# Proteome of nitrogen-starved Pseudomonas aeruginosa PA14 whole-cell lysate (1 to 364 of 1092)

Wild-type Pseudomonas aeruginosa PA14 was grown to exponential phase in a defined succinate minimal medium. It was then shifted for 3 h to the same medium with little ammonium, a starvation condition in which the cells build polyphosphate granules. The unfractionated lysate, treated with nucleases, was analysed by label-free spectral counting.

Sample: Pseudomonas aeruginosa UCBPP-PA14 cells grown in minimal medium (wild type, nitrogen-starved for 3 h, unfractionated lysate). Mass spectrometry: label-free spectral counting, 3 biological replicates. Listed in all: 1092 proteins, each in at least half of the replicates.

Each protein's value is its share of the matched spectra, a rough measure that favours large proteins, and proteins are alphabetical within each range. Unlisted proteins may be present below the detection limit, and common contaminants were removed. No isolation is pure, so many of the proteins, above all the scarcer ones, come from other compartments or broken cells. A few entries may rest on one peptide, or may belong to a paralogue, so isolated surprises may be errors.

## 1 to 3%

| gene | description |
| --- | --- |
| fusA1 | Elongation factor G |
| oprF | Major porin and structural outer membrane porin OprF |
| tuf1 | Elongation factor Tu |

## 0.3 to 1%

| symbol | protein |
| --- | --- |
| accC | Biotin carboxylase |
| aceA | Pyruvate dehydrogenase E1 component |
| aceF | Acetyltransferase component of pyruvate dehydrogenase complex |
| acnB | Aconitate hydratase B |
| atpA | ATP synthase subunit alpha |
| atpD | ATP synthase subunit beta |
| bamA | Outer membrane protein assembly factor BamA |
| braC | Branched-chain amino acid transport protein BraC |
| carB | Carbamoyl-phosphate synthase large chain |
| dnaK | Chaperone protein DnaK |
| fliC | Flagellin |
| glnA | Glutamine synthetase |
| groEL | Chaperonin GroEL |
| gyrB | DNA gyrase subunit B |
| htpG | Chaperone protein HtpG |
| icd | Isocitrate dehydrogenase [NADP] |
| icmP | Insulin-cleaving metalloproteinase outer membrane |
| idh | Isocitrate dehydrogenase |
| ilvC | Ketol-acid reductoisomerase (NADP(+)) |
| infB | Translation initiation factor IF-2 |
| lpdG | Dihydrolipoyl dehydrogenase |
| lptD | LPS-assembly protein LptD |
| lysS | Lysine--tRNA ligase |
| maeB | Malic enzyme |
| mreB | Cell shape-determining protein MreB |
| nrdA | Ribonucleoside-diphosphate reductase |
| nusA | Transcription termination/antitermination protein NusA |
| ompH | Putative outer membrane efflux protein |
| oprD | Basic amino acid, basic peptide and imipenem outer membrane porin OprD |
| oprD3 | Putative outer membrane protein |
| oprE | Anaerobically-induced outer membrane porin OprE |
| oprM | Major intrinsic multiple antibiotic resistance efflux outer membrane protein OprM |
| oprQ | Putative outer membrane porin, OprD family |
| PA14_60800 | Putative ABC transporter, ATP-binding protein |
| pepA | Probable cytosol aminopeptidase |
| pilQ | Type 4 fimbrial biogenesis outer membrane protein PilQ |
| piuA | Putative outer membrane ferric siderophore receptor |
| pnp | Polyribonucleotide nucleotidyltransferase |
| ppsA | Phosphoenolpyruvate synthase |
| rho | Transcription termination factor Rho |
| rne | Ribonuclease E |
| rplA | Large ribosomal subunit protein uL1 |
| rplE | Large ribosomal subunit protein uL5 |
| rpoA | DNA-directed RNA polymerase subunit alpha |
| rpoB | DNA-directed RNA polymerase subunit beta |
| rpoC | DNA-directed RNA polymerase subunit beta' |
| rpsA | 30S ribosomal protein S1 |
| rpsB | Small ribosomal subunit protein uS2 |
| rpsC | Small ribosomal subunit protein uS3 |
| rpsD | Small ribosomal subunit protein uS4 |
| sdhA | Succinate dehydrogenase flavoprotein subunit |
| secA | Protein translocase subunit SecA |
| sucC | Succinate--CoA ligase [ADP-forming] subunit beta |
| sucD | Succinate--CoA ligase |
| tig | Trigger factor |
| tsf | Elongation factor Ts |

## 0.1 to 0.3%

| symbol | protein |
| --- | --- |
| accA | Acetyl-coenzyme A carboxylase carboxyl transferase subunit alpha |
| adk | Adenylate kinase |
| ahcY | Adenosylhomocysteinase |
| ahpC | Alkyl hydroperoxide reductase C |
| alaS | Alanine--tRNA ligase |
| algC | Phosphomannomutase/phosphoglucomutase |
| amtB | Ammonium transporter |
| ansB | Glutaminase-asparaginase |
| aotJ | Arginine/ornithine binding protein AotJ |
| arcA | Arginine deiminase |
| argG | Argininosuccinate synthase |
| argJ | Arginine biosynthesis bifunctional protein ArgJ |
| argS | Arginine--tRNA ligase |
| aspS | Aspartate--tRNA(Asp/Asn) ligase |
| atpF | ATP synthase subunit b |
| atpG | ATP synthase gamma chain |
| azu | Azurin |
| bamB | Outer membrane protein assembly factor BamB |
| bfrB | Bacterioferritin |
| carA | Carbamoyl-phosphate synthase small chain |
| ccoO | Putative cytochrome c oxidase, cbb3-type, subunit II |
| ccoP | Cbb3-type cytochrome c oxidase subunit |
| cheA | Putative two-component sensor |
| chpA | Chemotaxis protein CheA |
| clpA | ATP-dependent clp protease, ATP-binding subunit ClpA |
| clpB | Chaperone protein ClpB |
| ctpA | Putative carboxyl-terminal protease |
| cysI | Sulfite reductase |
| cysN | Multifunctional fusion protein |
| dacC | D-ala-D-ala-carboxypeptidase |
| deaD | ATP-dependent RNA helicase DeaD |
| dksA | RNA polymerase-binding transcription factor DksA |
| dnaJ | Chaperone protein DnaJ |
| dnaN | Beta sliding clamp |
| dsbA | Thiol:disulfide interchange protein DsbA |
| efp | Elongation factor P |
| eno | Enolase |
| eprS | Putative serine protease |
| etfA | Electron transfer flavoprotein alpha-subunit |
| etfB | Electron transfer flavoprotein beta-subunit |
| fabB | 3-oxoacyl-[acyl-carrier-protein] synthase 1 |
| fabG | 3-oxoacyl-[acyl-carrier-protein] reductase |
| fabV | Enoyl-[acyl-carrier-protein] reductase [NADH] |
| fabZ | 3-hydroxyacyl-[acyl-carrier-protein] dehydratase FabZ |
| fda | Fructose-1,6-bisphosphate aldolase |
| fimV | Motility hub protein FimV |
| fleQ | Transcriptional regulator FleQ |
| fpr | Ferredoxin--NADP+ reductase |
| frr | Ribosome-recycling factor |
| ftsA | Cell division protein FtsA |
| ftsZ | Cell division protein FtsZ |
| fumA | Fumarate hydratase class I |
| gap2 | Glyceraldehyde-3-phosphate dehydrogenase-like protein |
| gatA | Glutamyl-tRNA(Gln) amidotransferase subunit A |
| gdhA | Glutamate dehydrogenase |
| gdhB | NAD-dependent glutamate dehydrogenase |
| glcB | Malate synthase G |
| glnK | Nitrogen regulatory protein PII |
| glnS | Glutamine--tRNA ligase |
| gltA | Citrate synthase |
| gltB | Glutamate synthase large chain |
| gltD | Glutamate synthase small chain |
| gltX | Glutamate--tRNA ligase |
| glyS | Glycine--tRNA ligase beta subunit |
| gpmI | 2,3-bisphosphoglycerate-independent phosphoglycerate mutase |
| greA | Transcription elongation factor GreA |
| groES | Co-chaperonin GroES |
| grpE | Protein GrpE |
| guaA | GMP synthase [glutamine-hydrolyzing] |
| guaB | Inosine-5'-monophosphate dehydrogenase |
| gyrA | DNA gyrase subunit A |
| hflC | Protein HflC |
| hflK | Protein HflK |
| hisS | Histidine--tRNA ligase |
| hscA | Chaperone protein HscA homolog |
| hupB | DNA-binding protein HU |
| ileS | Isoleucine--tRNA ligase |
| ilvD | Dihydroxy-acid dehydratase |
| ilvI | Acetolactate synthase |
| infC | Translation initiation factor IF-3 |
| iscS | Cysteine desulfurase IscS |
| iutA | Putative TonB-dependent receptor |
| lepA | Elongation factor 4 |
| leuC | 3-isopropylmalate dehydratase large subunit |
| leuD | 3-isopropylmalate dehydratase small subunit |
| lolA | Outer-membrane lipoprotein carrier protein |
| lon | Lon protease |
| lptE | LPS-assembly lipoprotein LptE |
| lpxC | UDP-3-O-acyl-N-acetylglucosamine deacetylase |
| lysC | Aspartokinase |
| metG | Methionine--tRNA ligase |
| metK | S-adenosylmethionine synthase |
| mexA | RND multidrug efflux membrane fusion protein MexA |
| mexB | Efflux pump membrane transporter |
| minD | Site-determining protein |
| mucD | Periplasmic serine endoprotease DegP-like |
| murA | UDP-N-acetylglucosamine 1-carboxyvinyltransferase |
| mvaT | Transcriptional regulator MvaT, P16 subunit |
| ndk | Nucleoside diphosphate kinase |
| nqrA | Na(+)-translocating NADH-quinone reductase subunit A |
| nqrF | Na(+)-translocating NADH-quinone reductase subunit F |
| ntrC | DNA-binding transcriptional regulator NtrC |
| nuoC | NADH-quinone oxidoreductase subunit C/D |
| nuoG | NADH-quinone oxidoreductase |
| nusG | Transcription termination/antitermination protein NusG |
| oadA | Putative transcarboxylase subunit |
| ompP1 | Putative outer membrane protein |
| opdQ | Putative outer membrane porin |
| oprH | PhoP/Q and low Mg2+ inducible outer membrane prote |
| oprL | Peptidoglycan-associated protein |
| orfH | UDP-N-acetyl-D-mannosaminuronate dehydrogenase |
| orfK | Putative UDP-N-acetylglucosamine 2-epimerase |
| PA14_00210 | Putative lysin domain |
| PA14_00820 | Gly-zipper_Omp domain-containing protein |
| PA14_04100 | DUF4399 domain-containing protein |
| PA14_04140 | Putative oxidoreductase, FAD-binding |
| PA14_05220 | Cystathionine beta-synthase |
| PA14_05510 | UPF0312 protein PA14_05510 |
| PA14_06150 | PPM-type phosphatase domain-containing protein |
| PA14_12900 | Histone-like protein HU form N |
| PA14_14390 | Putative ABC-type transport protein, periplasmic c |
| PA14_15590 | DEAD/DEAH-box helicase domain-containing protein |
| PA14_16630 | Putative outer membrane protein, OmpA |
| PA14_20750 | Putative chemotaxis signal transduction protein |
| PA14_21175 | Putative ABC-type phosphate/phosphonate transport system, periplasmic component |
| PA14_21220 | Usp domain-containing protein |
| PA14_21820 | Peptidyl-prolyl cis-trans isomerase |
| PA14_23420 | Putative zinc-binding dehydrogenase |
| PA14_25840 | Putative electron transfer flavoprotein-ubiquinone oxidoreductase |
| PA14_29590 | Putative transcriptional regulator |
| PA14_30800 | Putative nitroreductase |
| PA14_36200 | Putative binding protein component of ABC transporter |
| PA14_42160 | Circularly permuted ATP-grasp type 2 domain-containing protein |
| PA14_44080 | START domain-containing protein |
| PA14_47120 | Carboxypeptidase regulatory-like domain-containing protein |
| PA14_49410 | Probable cold-shock protein |
| PA14_50740 | Rick_17kDa_Anti domain-containing protein |
| PA14_51260 | Putative lipoprotein |
| PA14_51830 | Probable dna-binding stress protein |
| PA14_53200 | DUF2059 domain-containing protein |
| PA14_57050 | Putative short chain dehydrogenase |
| PA14_57540 | Putative cytochrome c1 |
| PA14_57570 | Ubiquinol-cytochrome c reductase iron-sulfur subunit |
| PA14_57950 | Putative ribosomal subunit interface protein |
| PA14_58410 | Putative outer membrane porin |
| PA14_61430 | Aminopeptidase |
| PA14_62230 | APH domain-containing protein |
| PA14_64270 | Putative branched-chain amino acid ABC transporter, periplasmic component |
| PA14_64520 | Putative bacterioferritin |
| PA14_64900 | Putative binding protein component of ABC transporter |
| PA14_66170 | Putative carbamoyltransferase |
| PA14_68260 | Probable c4-dicarboxylate-binding protein |
| PA14_68360 | Putative beta-ketoacyl synthase |
| PA14_72640 | Putative ABC transporter, periplasmic binding protein |
| pagL | Lipid A deacylase |
| parE | DNA topoisomerase 4 subunit B |
| pckA | Phosphoenolpyruvate carboxykinase (ATP) |
| pepN | Aminopeptidase N |
| pgk | Phosphoglycerate kinase |
| phaF | Polyhydroxyalkanoate synthesis protein PhaF |
| pheT | Phenylalanine--tRNA ligase beta subunit |
| pilA | Type IV pilin structural subunit |
| pilH | Type IV pilus response regulator PilH |
| ppa | Inorganic pyrophosphatase |
| ppiB | Peptidyl-prolyl cis-trans isomerase |
| ppiD | Peptidylprolyl isomerase |
| prkA | AAA_PrkA domain-containing protein |
| prlC | Oligopeptidase A |
| proS | Proline--tRNA ligase |
| prs | Ribose-phosphate pyrophosphokinase |
| pstS | Phosphate-binding protein PstS |
| purA | Adenylosuccinate synthetase |
| purD | Phosphoribosylamine--glycine ligase |
| purH | Bifunctional purine biosynthesis protein PurH |
| purL | Phosphoribosylformylglycinamidine synthase |
| pykA | Pyruvate kinase |
| pyrG | CTP synthase |
| rdgC | Recombination-associated protein RdgC |
| recA | Protein RecA |
| rhlE | ATP-dependent RNA helicase RhlE |
| ribB | 3,4-dihydroxy-2-butanone 4-phosphate synthase |
| rnk | Nucleoside diphosphate kinase regulator |
| rnr | Ribonuclease R |
| rplB | Large ribosomal subunit protein uL2 |
| rplD | Large ribosomal subunit protein uL4 |
| rplF | Large ribosomal subunit protein uL6 |
| rplI | Large ribosomal subunit protein bL9 |
| rplJ | Large ribosomal subunit protein uL10 |
| rplK | Large ribosomal subunit protein uL11 |
| rplL | Large ribosomal subunit protein bL12 |
| rplN | Large ribosomal subunit protein uL14 |
| rplP | Large ribosomal subunit protein uL16 |
| rplR | Large ribosomal subunit protein uL18 |
| rplS | Large ribosomal subunit protein bL19 |
| rplU | Large ribosomal subunit protein bL21 |
| rplV | Large ribosomal subunit protein uL22 |
| rplY | Large ribosomal subunit protein bL25 |
| rpoD | RNA polymerase sigma factor RpoD |
| rpsE | Small ribosomal subunit protein uS5 |
| rpsF | Small ribosomal subunit protein bS6 |
| rpsG | Small ribosomal subunit protein uS7 |
| rpsH | Small ribosomal subunit protein uS8 |
| rpsI | Small ribosomal subunit protein uS9 |
| rpsJ | Small ribosomal subunit protein uS10 |
| rpsK | Small ribosomal subunit protein uS11 |
| rpsM | Small ribosomal subunit protein uS13 |
| sdhB | Succinate dehydrogenase (B subunit) |
| secB | Protein-export protein SecB |
| secD | Protein translocase subunit SecD |
| serA | D-3-phosphoglycerate dehydrogenase |
| serC | Phosphoserine aminotransferase |
| sodB | Superoxide dismutase |
| spuD | Putrescine-binding periplasmic protein SpuD |
| sucA | 2-oxoglutarate dehydrogenase E1 subunit |
| sucB | Dihydrolipoyllysine-residue succinyltransferase component of 2-oxoglutarate dehydrogenase complex |
| surA | Chaperone SurA |
| thrS | Threonine--tRNA ligase |
| tktA | Transketolase |
| tolB | Tol-Pal system protein TolB |
| topA | DNA topoisomerase 1 |
| tpx | Thiol peroxidase |
| trx-1 | Putative thioredoxin |
| trxA | Thioredoxin |
| tsp | Periplasmic tail-specific protease |
| typA | GTP-binding protein TypA/BipA |
| tyrB | Aminotransferase |
| valS | Valine--tRNA ligase |
| vfr | Cyclic AMP receptor-like protein |
| ybeJ | Putative binding protein component of ABC transporter |
| ychF | Ribosome-binding ATPase YchF |
| ydhD | Glutaredoxin |
| ygaU | Putative LysM domain protein |
| yidC | Membrane protein insertase YidC |

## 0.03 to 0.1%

| gene | protein |
| --- | --- |
| accB | Biotin carboxyl carrier protein of acetyl-CoA carboxylase |
| acnA | Aconitate hydratase |
| acsA | Acetyl-coenzyme A synthetase |
| anr | Transcriptional regulator Anr |
| aroA | 3-phosphoshikimate 1-carboxyvinyltransferase |
| aroF-1 | Phospho-2-dehydro-3-deoxyheptonate aldolase |
| aruC | Acetylornithine aminotransferase |
| bfrA | Bacterioferritin |
| cheW | Putative purine-binding chemotaxis protein CheW |
| clpX | ATP-dependent Clp protease ATP-binding subunit ClpX |
| comL | Outer membrane protein assembly factor BamD |
| cstA | Carbon starvation protein |
| cysD | Sulfate adenylyltransferase subunit 2 |
| exoU | ExoU |
| fabD | Malonyl CoA-acyl carrier protein transacylase |
| fecA | Putative TonB-dependent receptor |
| ffh | Signal recognition particle protein |
| fklB | Peptidyl-prolyl cis-trans isomerase |
| ftsH | ATP-dependent zinc metalloprotease FtsH |
| fur | Ferric uptake regulation protein |
| gatB | Aspartyl/glutamyl-tRNA(Asn/Gln) amidotransferase subunit B |
| ggt | Gamma-glutamyltranspeptidase |
| glmM | Phosphoglucosamine mutase |
| hemX | Putative uroporphyrin-III C-methyltransferase |
| hepA | RNA polymerase-associated protein RapA |
| hslU | ATP-dependent protease ATPase subunit HslU |
| hupA | Putative DNA-binding protein HU family |
| ilvE | Branched-chain-amino-acid aminotransferase |
| iscU | Iron-sulfur cluster assembly scaffold protein IscU |
| ispG | 4-hydroxy-3-methylbut-2-en-1-yl diphosphate synthase (flavodoxin) |
| maeA | NAD-dependent malic enzyme |
| nqrC | Na(+)-translocating NADH-quinone reductase subunit C |
| oprG | Outer membrane protein OprG |
| orfL | Putative group 1 glycosyl transferase |
| PA14_05060 | DUF4426 domain-containing protein |
| PA14_10040 | Amidase family protein |
| PA14_16150 | Putative phage shock protein |
| PA14_16180 | Flotillin family protein |
| PA14_24990 | LprI domain-containing protein |
| PA14_27840 | Putative copper-binding protein |
| PA14_41710 | Putative membrain protein |
| PA14_42670 | Putative membrane protein |
| PA14_44620 | Nucleoid-associated protein PA14_44620 |
| PA14_53040 | MliC domain-containing protein |
| PA14_53500 | OmpA-like domain-containing protein |
| PA14_57130 | Nucleotide-binding protein PA14_57130 |
| PA14_62690 | BON domain-containing protein |
| PA14_64030 | DUF2333 family protein |
| PA14_67050 | Putative amino acid ABC transporter, periplasmic amino acid-binding protein |
| panC | Pantothenate synthetase |
| parB | Chromosome partitioning protein |
| pilJ | Type IV pili methyl-accepting chemotaxis transducer PilJ |
| ppiC2 | Peptidylprolyl isomerase |
| pqsB | PqsB |
| pqsC | PqsC |
| ptsN | Nitrogen regulatory IIA protein |
| purC | Phosphoribosylaminoimidazole-succinocarboxamide synthase |
| relA | GTP pyrophosphokinase |
| rmlB | dTDP-glucose 4,6-dehydratase |
| rplC | Large ribosomal subunit protein uL3 |
| rplM | Large ribosomal subunit protein uL13 |
| rplO | Large ribosomal subunit protein uL15 |
| rplQ | Large ribosomal subunit protein bL17 |
| rplW | Large ribosomal subunit protein uL23 |
| rplX | Large ribosomal subunit protein uL24 |
| rpsL | Small ribosomal subunit protein uS12 |
| rpsS | Small ribosomal subunit protein uS19 |
| speE | Polyamine aminopropyltransferase |
| spuF | Spermidine/putrescine import ATP-binding protein PotA |
| tal | Transaldolase |
| thrC | Threonine synthase |
| yciL | Pseudouridine synthase |

The most abundant proteins are the ones expected of a Gram-negative bacterium: the major outer membrane porin OprF, translation elongation factors Tu and G, RNA polymerase subunits and the chaperones GroEL and DnaK. Several other outer membrane porins (OprQ, OprE, OprD) also rank high, as do TCA-cycle enzymes such as aconitase B and succinyl-CoA ligase, which fits growth on succinate.